# Protein content of bronchoalveolar lavage fluid from unexposed female Sprague Dawley rats [1-235 of 471]

Bronchoalveolar lavage fluid was collected from the left lung of adult female Sprague Dawley rats that served as unexposed controls in a carbon nanotube inhalation study. They were sampled 3 days after the end of the 4-week exposure period. Lavage fluid carries proteins secreted into the airways and alveoli, proteins leaked from plasma, and contents of cells washed out of the airspaces, mostly alveolar macrophages.

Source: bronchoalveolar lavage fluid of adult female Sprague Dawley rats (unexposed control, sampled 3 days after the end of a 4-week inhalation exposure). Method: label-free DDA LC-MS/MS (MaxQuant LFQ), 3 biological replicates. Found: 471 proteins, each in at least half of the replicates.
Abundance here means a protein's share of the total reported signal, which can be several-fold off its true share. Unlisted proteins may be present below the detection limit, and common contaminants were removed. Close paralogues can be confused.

Alb – Albumin | 420000 ppm
Lyz1/Lyz2 – Lysozyme C-1 | 63000 ppm
Bpifa1 – BPI fold-containing family A member 1 | 30000 ppm
Prdx6 – Peroxiredoxin-6 | 23000 ppm
Hbb – Hemoglobin subunit beta-1 | 22000 ppm
Actg1 – Actin, cytoplasmic 2 | 20000 ppm
Sec14l3 – SEC14-like protein 3 | 17000 ppm
Aldh1a1 – Aldehyde dehydrogenase 1A1 | 16000 ppm
Hba1 – Hemoglobin subunit alpha-1/2 | 15000 ppm
Serpina3l – Serine protease inhibitor A3L | 15000 ppm
Hpx – Hemopexin | 13000 ppm
Hspa8 – Heat shock cognate 71 kDa protein | 11000 ppm
Gstm2 – Glutathione S-transferase Mu 2 | 10000 ppm
Clca1 – Calcium-activated chloride channel regulator 1 | 10000 ppm
Pigr – Polymeric immunoglobulin receptor | 9200 ppm
Igg-2a – Ig gamma-2A chain C region | 8900 ppm
Selenbp1 – Methanethiol oxidase | 8400 ppm
Hsp90aa1 – Heat shock protein HSP 90-alpha | 8300 ppm
S100a6 – Protein S100-A6 | 7800 ppm
Anxa1 – Annexin A1 | 7600 ppm
Gsn – Gelsolin | 7300 ppm
Scgb1a1 – Uteroglobin | 6900 ppm
Mcpt2 – Mast cell protease 2 | 6800 ppm
Cfb | 6600 ppm
C3 – Complement C3 | 6100 ppm
Serpina3k – Serine protease inhibitor A3K | 5200 ppm
Hsp90ab1 – Heat shock protein HSP 90-beta | 5200 ppm
Cp – Ceruloplasmin | 5000 ppm
Kng1l1 – T-kininogen 2 | 4900 ppm
Ywhae – 14-3-3 protein epsilon | 4500 ppm
A1i3 – Alpha-1-inhibitor 3 | 4500 ppm
Ywhaz – 14-3-3 protein zeta/delta | 4500 ppm
Ckb – Creatine kinase B-type | 4300 ppm
Anxa5 – Annexin A5 | 4200 ppm
Fetub – Fetuin-B | 4000 ppm
Tuba1b – Tubulin alpha-1B chain | 3800 ppm
Mcpt1 | 3700 ppm
Calm3/Calm2/Calm1 – Calmodulin-3 | 3400 ppm
Gstm1 – Glutathione S-transferase Mu 1 | 3300 ppm
Txn – Thioredoxin | 3300 ppm
Sftpd – Pulmonary surfactant-associated protein D | 3300 ppm
Lcp1 – Lymphocyte cytosolic protein 1 | 2900 ppm
Csap1 – Common salivary protein 1 | 2800 ppm
Tubb4b – Tubulin beta-4B chain | 2700 ppm
Prdx1 – Peroxiredoxin-1 | 2700 ppm
Igh-1a – Ig gamma-2B chain C region | 2700 ppm
Hp – Haptoglobin | 2600 ppm
Sftpa1 – Pulmonary surfactant-associated protein A | 2500 ppm
Sftpb – Pulmonary surfactant-associated protein B | 2500 ppm
Anxa2 – Annexin A2 | 2200 ppm
Gc – Vitamin D-binding protein | 2200 ppm
Ptgr1 – Prostaglandin reductase 1 | 2200 ppm
Krt8 – Keratin, type II cytoskeletal 8 | 2200 ppm
Pebp1 – Phosphatidylethanolamine-binding protein 1 | 2100 ppm
Eef1a1/Eef1a2 – Elongation factor 1-alpha 1 | 2000 ppm
C4 – Complement C4 | 1900 ppm
Chia – Acidic mammalian chitinase | 1900 ppm
P01836 – Ig kappa chain C region, A allele | 1900 ppm
Ces1c – Carboxylesterase 1C | 1800 ppm
Ppia – Peptidyl-prolyl cis-trans isomerase A | 1700 ppm
Eno1 – Alpha-enolase | 1700 ppm
Scgb3a1 – Secretoglobin, family 3A, member 1 | 1700 ppm
A1bg – Alpha-1B-glycoprotein | 1600 ppm
Tkt – Transketolase | 1500 ppm
C2 – Complement C2 | 1400 ppm
Tagln2 – Transgelin-2 | 1400 ppm
Serpinc1 – Antithrombin-III | 1400 ppm
Afm – Afamin | 1400 ppm
Prdx2 – Peroxiredoxin-2 | 1400 ppm
A1m – Alpha-1-macroglobulin | 1400 ppm
Gstp1 – Glutathione S-transferase P | 1300 ppm
Gstm7 – Glutathione S-transferase Mu 7 | 1300 ppm
Itih4 – Inter-alpha-trypsin inhibitor heavy chain 4 | 1300 ppm
Mdh1 – Malate dehydrogenase, cytoplasmic | 1300 ppm
Plg – Plasminogen | 1300 ppm
Inhca – Inhibitor of carbonic anhydrase | 1200 ppm
Aldoa – Fructose-bisphosphate aldolase A | 1200 ppm
Ldha – L-lactate dehydrogenase A chain | 1200 ppm
Pnp – Purine nucleoside phosphorylase | 1200 ppm
Cst3 – Cystatin-C | 1200 ppm
Pfn1 – Profilin-1 | 1200 ppm
Hnrnpa2b1 – Heterogeneous nuclear ribonucleoproteins A2/B1 | 1100 ppm
P11517 – Hemoglobin subunit beta-2 | 1100 ppm
Ywhaq – 14-3-3 protein theta | 1100 ppm
Vcp – Transitional endoplasmic reticulum ATPase | 1000 ppm
Krt19 – Keratin, type I cytoskeletal 19 | 1000 ppm
Gapdh – Glyceraldehyde-3-phosphate dehydrogenase | 1000 ppm
S100a11 – Protein S100-A11 | 950 ppm
Ces1d – Carboxylesterase 1D | 930 ppm
Tpm2 – Tropomyosin beta chain | 920 ppm, found in 2 of 3
Nudc – Nuclear migration protein nudC | 920 ppm
Arhgdia – Rho GDP-dissociation inhibitor 1 | 890 ppm
B2m – Beta-2-microglobulin | 880 ppm
Map1 – T-kininogen 1 | 880 ppm
Serpina6 – Corticosteroid-binding globulin | 840 ppm
Ahsg – Alpha-2-HS-glycoprotein | 830 ppm
Pgk1 – Phosphoglycerate kinase 1 | 800 ppm
Tppp3 – Tubulin polymerization-promoting protein family member 3 | 800 ppm, found in 2 of 3
Anxa4 – Annexin A4 | 780 ppm
Ahnak – AHNAK nucleoprotein | 780 ppm
Pdia3 – Protein disulfide-isomerase A3 | 760 ppm
Gda – Guanine deaminase | 750 ppm
Cfh | 740 ppm
Idh1 – Isocitrate dehydrogenase [NADP] cytoplasmic | 730 ppm
Krt18 – Keratin, type I cytoskeletal 18 | 710 ppm
Gdi1 – Rab GDP dissociation inhibitor alpha | 700 ppm
Pla2g4c – Phospholipase A2 group IVC | 690 ppm
Dstn – Destrin | 690 ppm
Akr1a1 – Aldo-keto reductase family 1 member A1 | 680 ppm
P20759 – Ig gamma-1 chain C region | 670 ppm
Ctsh – Pro-cathepsin H | 660 ppm
Pgd – 6-phosphogluconate dehydrogenase, decarboxylating | 660 ppm
Tpm3 – Tropomyosin alpha-3 chain | 650 ppm
S100a13 | 650 ppm
Nme2 – Nucleoside diphosphate kinase B | 630 ppm
Kng1 – Kininogen-1 | 610 ppm
Anxa8 – Annexin A8 | 610 ppm
Tf – Serotransferrin | 600 ppm
Serpinf2 – Serpin family F member 2 | 590 ppm
Tagln – Transgelin | 580 ppm
Hmgb1 – High mobility group protein B1 | 580 ppm
Hnrnpk – Heterogeneous nuclear ribonucleoprotein K | 580 ppm
Cfl1 – Cofilin-1 | 570 ppm
Anpep – Aminopeptidase N | 570 ppm
Fgg – Fibrinogen gamma chain | 570 ppm
Ywhag – 14-3-3 protein gamma | 560 ppm
Prdx5 – Peroxiredoxin-5, mitochondrial | 550 ppm
Lta4h – Leukotriene A-4 hydrolase | 550 ppm
Gsta3 – Glutathione S-transferase alpha-3 | 540 ppm
Fgb – Fibrinogen beta chain | 540 ppm
Tst – Thiosulfate sulfurtransferase | 530 ppm
Mug1 – Murinoglobulin-1 | 510 ppm
Ahcy – Adenosylhomocysteinase | 510 ppm
Naga – Alpha-N-acetylgalactosaminidase | 510 ppm
Katnal2 – Katanin p60 ATPase-containing subunit A-like 2 | 510 ppm
Rplp2 – Large ribosomal subunit protein P2 | 500 ppm
Ctsc – Dipeptidyl peptidase 1 | 500 ppm
Msn – Moesin | 500 ppm
Pkm – Pyruvate kinase PKM | 500 ppm
Myh9 – Myosin-9 | 490 ppm
Ezr – Ezrin | 480 ppm
H2aj/H2ac25 – Histone H2A.J | 470 ppm
Myl6 – Myosin light polypeptide 6 | 460 ppm
Pgam1 – Phosphoglycerate mutase 1 | 460 ppm
Sod1 – Superoxide dismutase [Cu-Zn] | 440 ppm
Apoe – Apolipoprotein E | 430 ppm
Mif – Macrophage migration inhibitory factor | 430 ppm
Hspb1 – Heat shock protein beta-1 | 420 ppm
Pygb – Glycogen phosphorylase, brain form | 420 ppm
Cndp2 – Cytosolic non-specific dipeptidase | 410 ppm
Vim – Vimentin | 410 ppm
Gpx1 – Glutathione peroxidase 1 | 410 ppm
Hspa5 – Endoplasmic reticulum chaperone BiP | 410 ppm
Itih3 – Inter-alpha-trypsin inhibitor heavy chain H3 | 400 ppm
Tpi1 – Triosephosphate isomerase | 400 ppm
Actn4 – Alpha-actinin-4 | 390 ppm
Clu – Clusterin | 380 ppm
Nherf1 – Na(+)/H(+) exchange regulatory cofactor NHE-RF1 | 380 ppm
Fga – Fibrinogen alpha chain | 380 ppm
Eef2 – Elongation factor 2 | 370 ppm
Aldh2 – Aldehyde dehydrogenase, mitochondrial | 370 ppm
Aldh3a1 – Aldehyde dehydrogenase, dimeric NADP-preferring | 360 ppm
Mdh2 – Malate dehydrogenase, mitochondrial | 350 ppm
Slc39a4 – Zinc transporter ZIP4 | 350 ppm
Hist1h2bl – Histone H2B type 1 | 340 ppm
ENSRNOG00000066431 – Ig-like domain-containing protein | 330 ppm
Cd9 – CD9 antigen | 330 ppm, found in 2 of 3
Akr1c15 – Aldo-keto reductase family 1 member C15 | 320 ppm
Gsta4 – Glutathione S-transferase alpha-4 | 320 ppm
Atp5f1b – ATP synthase F(1) complex catalytic subunit beta, mitochondrial | 320 ppm
Vtn – Vitronectin | 300 ppm
Ca3 – Carbonic anhydrase 3 | 300 ppm, found in 2 of 3
Tg – Thyroglobulin | 300 ppm, found in 2 of 3
F2 – Prothrombin | 290 ppm
Agr2 – Anterior gradient 2, protein disulphide isomerase family member | 290 ppm
Ca1 – Carbonic anhydrase 1 | 290 ppm, found in 2 of 3
Nans – N-acetylneuraminate-9-phosphate synthase | 290 ppm
Uba52/Rps27a/Ubb/… – Ubiquitin-ribosomal protein eL40 fusion protein | 280 ppm, found in 2 of 3
Taldo1 – Transaldolase | 280 ppm, found in 2 of 3
Csrp1 – Cysteine and glycine-rich protein 1 | 280 ppm
P20767 – Ig lambda-2 chain C region | 270 ppm
Hrg – Histidine-rich glycoprotein | 270 ppm
P4hb – Protein disulfide-isomerase | 270 ppm
Msln – Mesothelin | 270 ppm
Akr1b1 – Aldo-keto reductase family 1 member B1 | 270 ppm
Vcl – Vinculin | 270 ppm
Iqgap1 | 260 ppm
Got1 – Aspartate aminotransferase, cytoplasmic | 260 ppm
Apoa1 – Apolipoprotein A-I | 250 ppm
Pdia6 – Protein disulfide-isomerase A6 | 250 ppm
H4c2 – Histone H4 | 250 ppm, found in 2 of 3
Hspa1b/Hspa1a – Heat shock 70 kDa protein 1B | 250 ppm
Ctsb – Cathepsin B | 250 ppm
Apoa4 – Apolipoprotein A-IV | 240 ppm
A0A0G2K1L8 | 240 ppm
Clic1 – Chloride intracellular channel protein 1 | 240 ppm
Fabp4 – Fatty acid-binding protein, adipocyte | 240 ppm, found in 2 of 3
Anxa6 – Annexin A6 | 230 ppm
Uba1 – Ubiquitin-like modifier-activating enzyme 1 | 230 ppm
Cct2 – T-complex protein 1 subunit beta | 230 ppm
Pls3 – Plastin-3 | 220 ppm
Ttr – Transthyretin | 220 ppm, found in 2 of 3
H1-4 – Histone H1.4 | 220 ppm, found in 2 of 3
Park7 – Parkinson disease protein 7 homolog | 220 ppm, found in 2 of 3
Mcpt10 – Granzyme-like protein 2 | 210 ppm
Idh2 – Isocitrate dehydrogenase [NADP], mitochondrial | 210 ppm, found in 2 of 3
Calr – Calreticulin | 210 ppm
Bcam – Basal cell adhesion molecule | 210 ppm
Itln1 – Intelectin 1 | 210 ppm
Qsox1 – Sulfhydryl oxidase 1 | 210 ppm
Jchain – Joining chain of multimeric IgA and IgM | 210 ppm, found in 2 of 3
Cd99 – Cd99 protein | 210 ppm
Ggh – Gamma-glutamyl hydrolase | 210 ppm
Rnpep – Aminopeptidase B | 210 ppm
Stip1 – Stress-induced-phosphoprotein 1 | 200 ppm
Bpifb1 – BPI fold-containing family B member 1 | 200 ppm
Blvrb | 200 ppm
LOC100361952 | 200 ppm
Ca2 – Carbonic anhydrase 2 | 200 ppm, found in 2 of 3
Lasp1 – LIM and SH3 domain protein 1 | 200 ppm
Prg4 – Proteoglycan 4 | 200 ppm
Scin – Scinderin | 200 ppm, found in 2 of 3
Fasn – Fatty acid synthase | 200 ppm
Hprt1 – Hypoxanthine-guanine phosphoribosyltransferase | 190 ppm
Capg – Macrophage-capping protein | 180 ppm
Cct8 – T-complex protein 1 subunit theta | 180 ppm
Myl12b/Myl9 – Myosin regulatory light chain 12B | 180 ppm
Efhd2 – EF-hand domain-containing protein D2 | 180 ppm
Icam1 – Intercellular adhesion molecule 1 | 180 ppm
Hspa4 – Heat shock 70 kDa protein 4 | 170 ppm, found in 2 of 3
Hspe1 – 10 kDa heat shock protein, mitochondrial | 170 ppm
Anp32a – Acidic leucine-rich nuclear phosphoprotein 32 family member A | 170 ppm
Eef1d – Elongation factor 1-delta | 170 ppm
Impa1 – Inositol monophosphatase 1 | 170 ppm
Serbp1 – SERPINE1 mRNA-binding protein 1 | 170 ppm

Plasma proteins such as albumin, hemopexin, complement C3 and haptoglobin rank alongside airway secretory proteins such as lysozyme, BPIFA1 and uteroglobin, and the surfactant proteins A, B and D. Hemoglobin chains point to a small amount of blood in the lavage.